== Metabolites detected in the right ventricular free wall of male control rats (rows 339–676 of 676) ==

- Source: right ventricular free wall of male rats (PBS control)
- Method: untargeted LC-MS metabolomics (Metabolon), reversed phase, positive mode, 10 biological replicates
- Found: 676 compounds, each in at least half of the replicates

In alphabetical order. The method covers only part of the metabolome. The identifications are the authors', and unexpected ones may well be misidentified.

- Indolelactic acid
- Indolepropionic acid
- Indoxyl sulfate
- Inosine
- Inositol 1-phosphate
- Isoleucine
- Isoleucylglycine
- Isovalerylglycine
- Kynurenic acid
- Kynurenine
- Lactic acid
- Lactobacillic acid
- Leucine
- Leucylalanine
- Leucylglutamine (tentative)
- Leucylglycine
- Linoleic acid
- Linoleoyl ethanolamide
- Linoleoylcholine (tentative)
- LPA 16:0
- LPA 20:4
- LPC 0:0/16:0 (tentative)
- LPC 16:0
- LPC 16:1 (tentative)
- LPC 18:0
- LPC 18:1
- LPC 18:2
- LPC 18:3 (tentative)
- LPC 20:4 (tentative)
- LPC 24:0
- LPC P-16:0 (tentative)
- LPE 16:0
- LPE 18:0
- LPE 18:0 (tentative)
- LPE 18:1
- LPE 18:2 (tentative)
- LPE 20:4 (tentative)
- LPE P-16:0 (tentative)
- LPE P-18:0 (tentative)
- LPE P-18:1 (tentative)
- LPG 16:0 (tentative)
- LPG 18:0
- LPG 18:1 (tentative)
- LPG 18:2 (tentative)
- LPI 16:0 (tentative)
- LPI 18:0
- LPI 18:1
- LPI 18:2 (tentative)
- LPI 20:4 (tentative)
- LPS 18:0 (tentative)
- LPS 18:1
- LPS 18:2 (tentative)
- Lysine
- Lyxonic acid
- Maleic acid
- Malic acid
- Malonic acid
- Maltitol or Lactitol or Cellobiitol or Palatinitol
- Maltose
- Maltotetraose
- Maltotriose
- Mannitol or Sorbitol
- Mannonic acid (tentative)
- Mannose
- Mannose 6-phosphate
- Methionine
- Methionine sulfoxide
- Methyl glucopyranoside
- Methylguanidine
- Methylmalonic acid
- Methylphosphate
- Methylsuccinic acid
- MG 14:0
- MG 16:0
- MG 16:1 (tentative)
- MG 17:1 (tentative)
- MG 18:1
- MG 18:2
- MG 18:3
- MG 20:2
- MG 20:3
- MG 20:3 (tentative)
- MG 20:4
- MG 22:6
- MG 22:6 (tentative)
- myo-Inositol
- N,N,N-Trimethyl-alanylproline betaine
- N,N-Dimethyl-Pro-Pro
- N-Acetylalanine
- N-Acetylarginine
- N-Acetylasparagine
- N-Acetylaspartic acid
- N-Acetylaspartylglutamic acid
- N-Acetylglucosamine 1-phosphate
- N-Acetylglucosamine 6-phosphate
- N-Acetylglucosamine or N-Acetylgalactosamine
- N-Acetylglucosaminylasparagine
- N-Acetylglutamic acid
- N-Acetylglutamine
- N-Acetylglycine
- N-Acetylhistamine
- N-Acetylisoputreanine
- N-Acetylkynurenine
- N-Acetylleucine
- N-Acetylmethionine
- N-Acetylmethionine sulfoxide
- N-Acetylneuraminic acid
- N-Acetylphenylalanine
- N-Acetylputrescine
- N-Acetylserine
- N-Acetyltaurine
- N-Acetylthreonine
- N-Acetyltyrosine
- N-Arachidonoyltaurine
- N-delta-Acetylornithine
- N-Formylmethionine
- N-Glycolylneuraminic acid
- N-Linoleoyltaurine (tentative)
- N-Methyl-GABA
- N-Oleoyltaurine
- N-Palmitoyltaurine
- N-Stearoyltaurine
- N1-Acetylspermidine or N8-Acetylspermidine
- N1-Methyl-2-pyridone-5-carboxamide
- N2-Acetyllysine
- N4-Acetylcytidine
- N6,N6,N6-Trimethyllysine
- N6-Acetyllysine
- N6-Carbamoylthreonyladenosine
- N6-Carboxymethyllysine
- N6-Methyllysine
- N6-Succinyladenosine
- NAD+
- Nervonic acid (tentative)
- Nicotinamide
- Nicotinamide riboside
- NMN
- Nonadecanoic acid
- O-Methyltyrosine
- O-Sulfotyrosine
- Octadecenedioic acid
- Oleic acid or Vaccenic acid
- Oleoyl ethanolamide
- Oleoyl-CoA
- Oleoylcholine
- Ophthalmic acid
- Ornithine
- Orotic acid
- Orotidine
- Oxalic acid
- Oxindolylalanine
- p-Cresol glucuronide (tentative)
- Palmitic acid
- Palmitoleic acid
- Palmitoyl ethanolamide
- Palmitoyl-CoA
- Palmitoylcholine
- Pantetheine
- Pantothenic acid
- PC 14:0/16:0
- PC 14:0/20:4 (tentative)
- PC 16:0/16:0
- PC 16:0/16:1 (tentative)
- PC 16:0/18:0
- PC 16:0/18:1
- PC 16:0/18:2
- PC 16:0/20:4
- PC 16:0/22:6
- PC 16:1/18:2 (tentative)
- PC 16:1/18:3 (tentative)
- PC 18:0/18:1
- PC 18:0/18:2 (tentative)
- PC 18:0/20:4
- PC 18:0/22:6
- PC 18:0_18:0
- PC 18:1/18:2 (tentative)
- PC 18:1/22:6 (tentative)
- PC 18:2/18:2
- PC 18:2/18:3 (tentative)
- PC 18:2/20:4 (tentative)
- PC P-16:0/16:0 (tentative)
- PC P-16:0/18:2 (tentative)
- PC P-16:0/20:4 (tentative)
- PE 16:0/18:1
- PE 16:0/18:2
- PE 16:0/20:4 (tentative)
- PE 16:0/22:6 (tentative)
- PE 16:0_16:0 (tentative)
- PE 16:0_18:0 (tentative)
- PE 18:0/18:1
- PE 18:0/18:2 (tentative)
- PE 18:0/20:4
- PE 18:0/22:6 (tentative)
- PE 18:1/18:2 (tentative)
- PE 18:1/20:4 (tentative)
- PE 18:1/22:6 (tentative)
- PE 18:2/20:4 (tentative)
- PE 18:2_18:2 (tentative)
- PE P-16:0/18:1 (tentative)
- PE P-16:0/18:2 (tentative)
- PE P-16:0/20:4 (tentative)
- PE P-18:0/18:1
- PE P-18:0/18:2 (tentative)
- PE P-18:0/20:4 (tentative)
- PG 16:0_16:0
- PG 16:0_18:1
- PG 16:0_18:2
- Phe-Ala
- Phe-Gly
- Phenol sulfate
- Phenylacetylglycine
- Phenylalanine
- Phenyllactic acid
- Phosphate
- Phosphocholine
- Phosphocreatine
- Phosphoenolpyruvic acid
- Phosphoethanolamine
- Phosphopantetheine
- Phytosphingosine
- PI 16:0/18:1 (tentative)
- PI 16:0/18:2
- PI 16:0/20:4 (tentative)
- PI 18:0/18:2
- PI 18:0/20:4
- PI 18:1/20:4 (tentative)
- Pipecolic acid
- Proline
- Prolylglycine
- Prolylhydroxyproline
- PS 18:0/20:4
- PS 18:0_18:1
- PS 18:0_18:2
- Pseudouridine
- Putrescine
- Pyridoxal
- Pyridoxal 5'-phosphate
- Pyridoxamine
- Pyridoxamine 5'-phosphate
- Pyroglutamic acid
- Pyrraline
- Pyruvic acid
- Quinolinic acid
- Retinol
- Ribitol
- Ribonic acid
- Ribose
- Ribose 1-phosphate
- Ribulose 5-phosphate or Xylulose 5-phosphate
- Ribulose or Xylulose
- S-(1,2-Dicarboxyethyl)glutathione
- S-Adenosylhomocysteine
- S-Adenosylmethionine
- S-Lactoylglutathione
- S-Methylcysteine
- S-Methylglutathione
- Salicylic acid
- Sebacic acid
- Sedoheptulose
- Sedoheptulose 7-phosphate
- Serine
- Serotonin
- SM 18:0;O2/16:0 (tentative)
- SM 18:1;O2/14:0 or SM 16:1;O2/16:0 (tentative)
- SM 18:1;O2/16:0;O
- SM 18:1;O2/18:0
- SM 18:1;O2/18:1 or SM 18:2;O2/18:0
- SM 18:1;O2/22:0 (tentative)
- SM 18:1;O2/22:1 or SM 18:2;O2/22:0 or SM 16:1;O2/24:1 (tentative)
- SM 18:1;O2/23:0 (tentative)
- SM 18:1;O2/24:0
- SM 18:1;O2/24:1 or SM 18:2;O2/24:0 (tentative)
- SM 18:2;O2/16:0 or SM 18:1;O2/16:1 (tentative)
- SM 18:2;O2/23:1 (tentative)
- SM 18:2;O2/24:2 (tentative)
- SM 33:1;O2 (tentative)
- SM 34:1;O2
- SM 35:1;O2
- SM 36:0;O2 (tentative)
- SM 37:1;O2 (tentative)
- SM 38:0;O2 (tentative)
- SM 38:1;O2 (tentative)
- SM 38:2;O2 (tentative)
- SM 39:1;O2 (tentative)
- SM 39:2;O2 (tentative)
- SM 40:3;O2 (tentative)
- SM 41:2;O2 (tentative)
- SM 42:3;O2 (tentative)
- Spermidine
- Spermine
- Sphingadienine
- Sphinganine
- Sphinganine 1-phosphate
- Sphingosine
- Sphingosine 1-phosphate
- Stachydrine
- Stearic acid
- Stearidonic acid
- Stearoyl ethanolamide
- Succinic acid
- Succinoyltaurine
- Succinylcarnitine
- Sulfate (tentative)
- Tartronic acid
- Taurine
- Taurocholic acid
- Taurocyamine
- Taurohyodeoxycholic acid
- Thiamine
- Thiamine monophosphate
- Thiamine pyrophosphate
- Thioproline
- Threonic acid
- Threonine
- Thymidine
- Thymine
- Tiglylcarnitine
- Trigonelline
- Trimethylamine N-oxide
- Tryptophan
- Tyrosine
- Tyrosylglycine
- UDP
- UDP-glucose or UDP-galactose
- UDP-glucuronic acid
- UDP-N-acetylglucosamine or UDP-N-acetylgalactosamine
- UMP
- Uracil
- Urea
- Uric acid
- Uridine
- UTP
- Valine
- Valylglutamine
- Valylglycine
- Valylleucine
- Xanthine
- Xanthosine